**Short-chain alcohol dehydrogenase/3-hydroxy-2-methylbutyryl-CoA dehydrogenase (Rmet_5433) in Cupriavidus metallidurans [Q1LC34]**

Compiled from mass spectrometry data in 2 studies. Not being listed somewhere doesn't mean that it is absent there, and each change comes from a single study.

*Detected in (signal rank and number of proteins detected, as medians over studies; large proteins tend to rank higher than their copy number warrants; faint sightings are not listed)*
- cultured cells: rank 910 of 1900 (2 studies, 610 to 1200)

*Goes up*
- copper ions (2 days) vs untreated — Cupriavidus metallidurans CH34 cells in mineral water — 3.6x (n=3)
- copper ions (4 days) vs untreated — Cupriavidus metallidurans CH34 cells in mineral water — 4.5x (n=3)